# Proteome of human PC3 prostate cancer cells [1-288 of 7504]

Whole-cell lysate of PC3, an androgen-independent human prostate carcinoma line derived from a bone metastasis, digested with trypsin and LysC, fractionated by high-pH reversed-phase chromatography and analysed by label-free LC-MS/MS. It formed part of a deep proteome resource across common human cell lines.

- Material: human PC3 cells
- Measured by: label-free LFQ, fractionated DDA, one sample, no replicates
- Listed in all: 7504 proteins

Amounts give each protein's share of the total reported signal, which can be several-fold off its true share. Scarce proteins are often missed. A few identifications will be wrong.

- Plectin (PLEC); 2%
- Actin, cytoplasmic 1 (ACTB); 1.4%
- Vimentin (VIM); 1.3%
- Neuroblast differentiation-associated protein AHNAK (AHNAK); 0.95%
- Elongation factor 1-alpha 1 (EEF1A1/EEF1A1P5); 0.93%
- Filamin-B (FLNB); 0.92%
- Heat shock protein HSP 90-beta (HSP90AB1); 0.91%
- Pyruvate kinase PKM (PKM); 0.87%
- Filamin-A (FLNA); 0.86%
- Alpha-enolase (ENO1); 0.85%
- Annexin A2 (ANXA2/ANXA2P2); 0.78%
- Tubulin alpha-1B chain (TUBA1B); 0.73%
- Phosphoglycerate kinase 1 (PGK1); 0.71%
- Heat shock cognate 71 kDa protein (HSPA8); 0.7%
- Glyceraldehyde-3-phosphate dehydrogenase (GAPDH); 0.63%
- Vinculin (VCL); 0.59%
- Tubulin beta-4B chain (TUBB4B); 0.58%
- Endoplasmin (HSP90B1); 0.57%
- Alpha-actinin-1 (ACTN1); 0.55%
- L-lactate dehydrogenase A chain (LDHA); 0.54%
- Myosin-9 (MYH9); 0.53%
- Histone H2B (B4DR52); 0.51%
- Alpha-actinin-4 (ACTN4); 0.5%
- Fructose-bisphosphate aldolase A (ALDOA); 0.48%
- Peroxiredoxin-1 (PRDX1); 0.48%
- Endoplasmic reticulum chaperone BiP (HSPA5); 0.46%
- Heat shock protein HSP 90-alpha (HSP90AA1); 0.46%
- Prelamin-A/C (LMNA); 0.46%
- 60 kDa heat shock protein, mitochondrial (HSPD1); 0.44%
- Cofilin-1 (CFL1); 0.43%
- Nucleoside diphosphate kinase B (NME2); 0.42%
- Elongation factor 2 (EEF2); 0.4%
- Filamin-C (FLNC); 0.37%
- Triosephosphate isomerase (TPI1); 0.37%
- Calreticulin (CALR); 0.35%
- Heat shock 70 kDa protein 1A (HSPA1A/HSPA1B); 0.35%
- Protein disulfide-isomerase (P4HB); 0.34%
- Cytoplasmic dynein 1 heavy chain 1 (DYNC1H1); 0.34%
- Protein S100-A6 (S100A6); 0.34%
- Histone H4 (H4C1); 0.34%
- Nucleolin (NCL); 0.34%
- Peroxiredoxin-6 (PRDX6); 0.33%
- 14-3-3 protein zeta/delta (YWHAZ); 0.33%
- Protein disulfide-isomerase A3 (PDIA3); 0.32%
- Clathrin heavy chain 1 (CLTC); 0.31%
- Peptidyl-prolyl cis-trans isomerase A (PPIA); 0.31%
- Histone H2A type 2-A (H2AC18/H2AC20); 0.3%
- Annexin A5 (ANXA5); 0.29%
- Fatty acid synthase (FASN); 0.29%
- Glycogen phosphorylase, brain form (PYGB); 0.28%
- Heterogeneous nuclear ribonucleoproteins A2/B1 (HNRNPA2B1); 0.28%
- Nucleophosmin (NPM1); 0.27%
- Ubiquitin-ribosomal protein eS31 fusion protein (RPS27A); 0.26%
- C-1-tetrahydrofolate synthase, cytoplasmic (MTHFD1); 0.26%
- Spectrin alpha chain, non-erythrocytic 1 (SPTAN1); 0.26%
- Keratin, type II cytoskeletal 8 (KRT8); 0.26%
- Keratin, type I cytoskeletal 18 (KRT18); 0.25%
- Neutral alpha-glucosidase AB (GANAB); 0.23%
- ATP synthase F(1) complex subunit beta, mitochondrial (ATP5F1B); 0.23%
- Fascin (FSCN1); 0.22%
- ATP synthase F(1) complex subunit alpha, mitochondrial (ATP5F1A); 0.22%
- 14-3-3 protein epsilon (YWHAE); 0.22%
- GTP-binding nuclear protein Ran (RAN); 0.22%
- Keratin, type II cytoskeletal 7 (KRT7); 0.22%
- Moesin (MSN); 0.21%
- Puromycin-sensitive aminopeptidase (NPEPPS); 0.21%
- Stress-70 protein, mitochondrial (HSPA9); 0.21%
- Heterogeneous nuclear ribonucleoprotein K (HNRPK); 0.21%
- Protein disulfide-isomerase A4 (PDIA4); 0.21%
- Spectrin beta chain, non-erythrocytic 1 (SPTBN1); 0.21%
- ADP/ATP translocase 2 (SLC25A5); 0.21%
- Cystatin-B (CSTB); 0.2%
- Malate dehydrogenase, mitochondrial (MDH2); 0.2%
- Stress-induced-phosphoprotein 1 (STIP1); 0.2%
- Heterogeneous nuclear ribonucleoprotein A1 (HNRNPA1/HNRNPA1L2); 0.2%
- Histone H1.2 (H1-2); 0.2%
- Plastin-3 (PLS3); 0.2%
- Heterogeneous nuclear ribonucleoprotein M (HNRNPM); 0.2%
- Galectin-1 (LGALS1); 0.2%
- Transketolase (TKT); 0.19%
- Ubiquitin-like modifier-activating enzyme 1 (UBA1); 0.19%
- T-complex protein 1 subunit theta (CCT8); 0.19%
- Epididymis luminal protein 189 (DKFZp686J1372); 0.19%
- Tubulin beta chain (TUBB); 0.19%
- Importin subunit beta-1 (KPNB1); 0.18%
- Transitional endoplasmic reticulum ATPase (VCP); 0.18%
- Calnexin (CANX); 0.18%
- Elongation factor 1-delta (EEF1D); 0.18%
- Heterogeneous nuclear ribonucleoprotein U (HNRNPU); 0.17%
- Phosphoglycerate mutase 1 (PGAM1); 0.17%
- Calmodulin-3 (CALM3/CALM2/CALM1); 0.17%
- Exportin-2 (CSE1L); 0.16%
- Elongation factor 1-gamma (EEF1G); 0.16%
- Profilin-1 (PFN1); 0.16%
- Non-selective voltage-gated ion channel VDAC2 (VDAC2); 0.16%
- Small ribosomal subunit protein eS4, X isoform (RPS4X); 0.16%
- DNA-dependent protein kinase catalytic subunit (PRKDC); 0.16%
- Transgelin-2 (TAGLN2); 0.16%
- Microtubule-associated protein (MAP4); 0.15%
- Small ribosomal subunit protein uS3 (RPS3); 0.15%
- Annexin A7 (ANXA7); 0.15%
- Eukaryotic initiation factor 4A-I (EIF4A1); 0.15%
- Poly [ADP-ribose] polymerase 1 (PARP1); 0.15%
- Staphylococcal nuclease domain-containing protein 1 (SND1); 0.15%
- Retinaldehyde dehydrogenase 3 (ALDH1A3); 0.15%
- T-complex protein 1 subunit beta (CCT2); 0.14%
- Transcription intermediary factor 1-beta (TRIM28); 0.14%
- T-complex protein 1 subunit gamma (CCT3); 0.14%
- Myoferlin (MYOF); 0.14%
- Thymosin beta-4 (TMSB4X); 0.14%
- Nestin (NES); 0.14%
- L-lactate dehydrogenase B chain (LDHB); 0.14%
- Kinectin (KTN1); 0.14%
- Chloride intracellular channel protein 1 (CLIC1); 0.13%
- Glucose-6-phosphate isomerase (B4DVJ0); 0.13%
- Leucine-rich PPR motif-containing protein, mitochondrial (LRPPRC); 0.13%
- Bifunctional glutamate/proline--tRNA ligase (EPRS1); 0.13%
- Hypoxia up-regulated protein 1 (HYOU1); 0.13%
- X-ray repair cross-complementing protein 6 (XRCC6); 0.13%
- Adenosylhomocysteinase (AHCY); 0.13%
- Fumarate hydratase, mitochondrial (FH); 0.13%
- T-complex protein 1 subunit epsilon (CCT5); 0.13%
- Programmed cell death 6-interacting protein (PDCD6IP); 0.13%
- Glycogen phosphorylase, liver form (PYGL); 0.13%
- Interleukin enhancer-binding factor 3 (ILF3); 0.13%
- Small ribosomal subunit protein eS1 (RPS3A); 0.12%
- Peroxiredoxin-2 (PRDX2); 0.12%
- cDNA FLJ60424, highly similar to Junction plakoglobin (B4DE59); 0.12%
- Large ribosomal subunit protein uL3 (RPL3); 0.12%
- Protein disulfide-isomerase A6 (PDIA6); 0.12%
- Annexin A1 (ANXA1); 0.12%
- Eukaryotic translation initiation factor 2 subunit 1 (EIF2S1); 0.12%
- Large ribosomal subunit protein eL6 (RPL6); 0.12%
- Hexokinase-1 (HK1); 0.12%
- Ras GTPase-activating-like protein IQGAP1 (IQGAP1); 0.12%
- Annexin (ANXA6); 0.12%
- Talin-1 (TLN1); 0.12%
- T-complex protein 1 subunit eta (CCT7); 0.11%
- Heterogeneous nuclear ribonucleoprotein C (HNRNPC); 0.11%
- Polyadenylate-binding protein 1 (PABPC1/PABPC3); 0.11%
- Importin-5 (IPO5); 0.11%
- Heat shock protein beta-1 (HSPB1); 0.11%
- Zyxin (ZYX); 0.11%
- Stalled ribosome sensor GCN1 (GCN1); 0.11%
- Glucosidase 2 subunit beta (PRKCSH); 0.11%
- T-complex protein 1 subunit alpha (TCP1); 0.11%
- Far upstream element-binding protein 2 (KHSRP); 0.11%
- Poly(rC)-binding protein 1 (PCBP1); 0.11%
- Cytoskeleton-associated protein 4 (CKAP4); 0.11%
- 14-3-3 protein sigma (SFN); 0.11%
- Y-box-binding protein 1 (YBX1); 0.11%
- Heterogeneous nuclear ribonucleoprotein R (HNRNPR); 0.11%
- Histone H3.2 (H3C15); 0.11%
- Inorganic pyrophosphatase (PPA1); 0.11%
- 26S proteasome non-ATPase regulatory subunit 2 (PSMD2); 0.11%
- ATP-dependent RNA helicase A (DHX9); 0.1%
- Eukaryotic translation initiation factor 4 gamma 1 (EIF4G1); 0.1%
- Elongation factor Tu, mitochondrial (TUFM); 0.1%
- T-complex protein 1 subunit zeta (CCT6A); 0.1%
- Dolichyl-diphosphooligosaccharide--protein glycosyltransferase subunit 1 (RPN1); 0.1%
- Small ribosomal subunit protein uS2 (RPSA); 0.1%
- Calumenin (CALU); 0.1%
- T-complex protein 1 subunit delta (CCT4); 0.1%
- Glucose-6-phosphate 1-dehydrogenase (G6PD); 0.1%
- Heterogeneous nuclear ribonucleoprotein H (HNRNPH1); 0.1%
- Eukaryotic translation initiation factor 5A-1 (EIF5A/EIF5AL1); 0.1%
- Phosphatidylethanolamine-binding protein 1 (PEBP1); 0.098%
- Sodium/potassium-transporting ATPase subunit alpha-1 (ATP1A1); 0.096%
- SEPT9 protein (SEPT9); 0.096%
- Large ribosomal subunit protein P2 (RPLP2); 0.095%
- Fatty acid-binding protein 5 (FABP5); 0.094%
- Small ribosomal subunit protein uS4 (RPS9); 0.094%
- Peptidyl-prolyl cis-trans isomerase B (PPIB); 0.093%
- Adenylyl cyclase-associated protein 1 (CAP1); 0.092%
- Heat shock protein 105 kDa (HSPH1); 0.092%
- X-ray repair cross-complementing protein 5 (XRCC5); 0.092%
- Leucine-rich repeat-containing protein 59 (LRRC59); 0.092%
- Parkinson disease protein 7 (PARK7); 0.092%
- Large ribosomal subunit protein uL1 (RPL10A); 0.091%
- Nuclear migration protein nudC (NUDC); 0.091%
- Large ribosomal subunit protein uL10 (RPLP0); 0.091%
- Probable ATP-dependent RNA helicase DDX17 (DDX17); 0.091%
- Large ribosomal subunit protein uL4 (RPL4); 0.091%
- Prolyl 4-hydroxylase subunit alpha-1 (P4HA1); 0.09%
- Splicing factor, proline- and glutamine-rich (SFPQ); 0.089%
- Multifunctional protein CAD (CAD); 0.089%
- High mobility group protein HMG-I/HMG-Y (HMGA1); 0.087%
- Reticulon-4 (RTN4); 0.087%
- Coatomer subunit alpha (COPA); 0.087%
- Peroxiredoxin-5, mitochondrial (PRDX5); 0.087%
- 10 kDa heat shock protein, mitochondrial (HSPE1-MOB4); 0.086%
- Integrin beta-1 (ITGB1); 0.086%
- 14-3-3 protein theta (YWHAQ); 0.086%
- Eukaryotic translation initiation factor 2 subunit 2 (EIF2S2); 0.086%
- Eukaryotic translation initiation factor 3 subunit B (EIF3B); 0.085%
- Phosphoglucomutase-1 (PGM1); 0.085%
- Annexin (ANXA11); 0.085%
- Rab GDP dissociation inhibitor beta (GDI2); 0.085%
- Vigilin (HDLBP); 0.085%
- Small ribosomal subunit protein uS5 (RPS2); 0.085%
- Serine/threonine-protein phosphatase 2A 65 kDa regulatory subunit A alpha isoform (PPP2R1A); 0.085%
- Transaldolase (TALDO1); 0.084%
- Large ribosomal subunit protein uL18 (RPL5); 0.084%
- Superoxide dismutase [Cu-Zn] (SOD1); 0.084%
- Bifunctional purine biosynthesis protein ATIC (ATIC); 0.084%
- Probable ATP-dependent RNA helicase DDX5 (DDX5); 0.083%
- Thioredoxin reductase 1, cytoplasmic (TXNRD1); 0.083%
- Small ribosomal subunit protein uS13 (RPS18); 0.083%
- U5 small nuclear ribonucleoprotein 200 kDa helicase (SNRNP200); 0.083%
- Large ribosomal subunit protein eL8 (RPL7A); 0.083%
- Spliceosome RNA helicase DDX39B (DDX39B); 0.083%
- Large ribosomal subunit protein uL30 (RPL7); 0.082%
- Eukaryotic translation initiation factor 2 subunit 3 (EIF2S3/EIF2S3B); 0.082%
- Dihydropyrimidinase-related protein 5 (DPYSL5); 0.082%
- Glutathione S-transferase P (GSTP1); 0.082%
- Lon protease homolog, mitochondrial (LONP1); 0.082%
- SERPINE1 mRNA-binding protein 1 (SERBP1); 0.081%
- SH3 domain-binding glutamic acid-rich-like protein 3 (SH3BGRL3); 0.081%
- Bifunctional phosphoribosylaminoimidazole carboxylase/phosphoribosylaminoimidazole succinocarboxamide synthetase (PAICS); 0.081%
- Valine--tRNA ligase (VARS1); 0.081%
- Protein S100-A11 (S100A11); 0.08%
- Aspartate--tRNA ligase, cytoplasmic (DARS1); 0.08%
- Prothymosin alpha (PTMA); 0.08%
- ADP-ribosylation factor 1 (ARF1); 0.08%
- Small ribosomal subunit protein RACK1 (RACK1); 0.08%
- Carbonyl reductase [NADPH] 1 (CBR1); 0.079%
- Calpain-2 catalytic subunit (B2RCM3); 0.078%
- Inosine-5'-monophosphate dehydrogenase 2 (IMPDH2); 0.078%
- ATP-dependent RNA helicase DDX3X (DDX3X); 0.078%
- Nucleolar RNA helicase 2 (DDX21); 0.078%
- Lamin-B1 (LMNB1); 0.078%
- Prohibitin 1 (PHB1); 0.078%
- Heterogeneous nuclear ribonucleoprotein D0 (HNRNPD); 0.077%
- Large ribosomal subunit protein uL23 (RPL23A); 0.077%
- 14-3-3 protein beta/alpha (YWHAB); 0.077%
- Aspartate aminotransferase, mitochondrial (GOT2); 0.076%
- Citrate synthase, mitochondrial (CS); 0.075%
- Tumor protein D54 (TPD52L2); 0.075%
- Malate dehydrogenase, cytoplasmic (MDH1); 0.075%
- Non-POU domain-containing octamer-binding protein (NONO); 0.074%
- Large ribosomal subunit protein uL2 (RPL8); 0.074%
- Sarcoplasmic/endoplasmic reticulum calcium ATPase 2 (ATP2A2); 0.074%
- ATP-citrate synthase (ACLY); 0.074%
- Ezrin (EZR); 0.073%
- Transferrin receptor protein 1 (TFRC); 0.073%
- Large ribosomal subunit protein uL24 (RPL26); 0.073%
- Large ribosomal subunit protein uL5 (RPL11); 0.073%
- Serine hydroxymethyltransferase, mitochondrial (SHMT2); 0.073%
- Matrin-3 (MATR3); 0.072%
- cDNA, FLJ96580, highly similar to Homo sapiens hepatoma-derived growth factor (high-mobility group protein 1-like) (HDGF), mRNA (B2RDE8); 0.072%
- Non-selective voltage-gated ion channel VDAC1 (VDAC1); 0.072%
- Small ribosomal subunit protein eS8 (RPS8); 0.072%
- Small ribosomal subunit protein eS25 (RPS25); 0.07%
- D-3-phosphoglycerate dehydrogenase (PHGDH); 0.07%
- Heat shock 70 kDa protein 4 (HSPA4); 0.07%
- EH domain-containing protein 1 (EHD1); 0.07%
- Alanine--tRNA ligase, cytoplasmic (AARS1); 0.07%
- Ras-related protein Rab-11B (RAB11B); 0.07%
- WD repeat-containing protein 1 (WDR1); 0.069%
- Glutamine--tRNA ligase (QARS1); 0.069%
- Ras-related protein Rab-1B (RAB1B); 0.069%
- A-kinase anchor protein 12 (AKAP12); 0.068%
- Trifunctional enzyme subunit alpha, mitochondrial (HADHA); 0.068%
- Protein transport protein Sec24C (SEC24C); 0.068%
- Ribosome-binding protein 1 (RRBP1); 0.068%
- Protein SET (SET); 0.068%
- PDZ and LIM domain protein 1 (PDLIM1); 0.067%
- NSFL1 cofactor p47 (NSFL1C); 0.067%
- Glutamine--fructose-6-phosphate aminotransferase [isomerizing] 1 (GFPT1); 0.067%
- Epoxide hydrolase 1 (EPHX1); 0.067%
- Serine/threonine-protein phosphatase PP1-alpha catalytic subunit (PPP1CA); 0.067%
- DNA topoisomerase 1 (TOP1); 0.066%
- C-Jun-amino-terminal kinase-interacting protein 4 (SPAG9); 0.066%
- Vesicle-fusing ATPase (NSF); 0.066%
- Coatomer subunit beta (COPB1); 0.066%
- Macrophage migration inhibitory factor (MIF); 0.066%
- Cullin-associated NEDD8-dissociated protein 1 (CAND1); 0.066%
- Thioredoxin (TXN); 0.065%
- Large ribosomal subunit protein eL13 (RPL13); 0.065%
- Small ribosomal subunit protein uS11 (RPS14); 0.065%
- Rho GDP-dissociation inhibitor 1 (ARHGDIA); 0.065%
- Heterogeneous nuclear ribonucleoprotein L (HNRNPL); 0.064%
- 6-phosphogluconate dehydrogenase, decarboxylating (PGD); 0.064%
- Ribonuclease inhibitor (RNH1); 0.064%
- Nucleosome assembly protein 1-like 1 (NAP1L1); 0.063%
- DNA damage-binding protein 1 (DDB1); 0.063%
- E3 ubiquitin-protein ligase HUWE1 (HUWE1); 0.063%
- Large ribosomal subunit protein eL18 (RPL18); 0.063%

Plectin, vimentin, filamins, vinculin and alpha-actinin-1 dominate the top, a cytoskeletal and adhesion-rich profile in line with the mesenchymal-like character of PC3. Glycolytic enzymes (PKM, ENO1, PGK1, GAPDH, LDHA) are also highly ranked.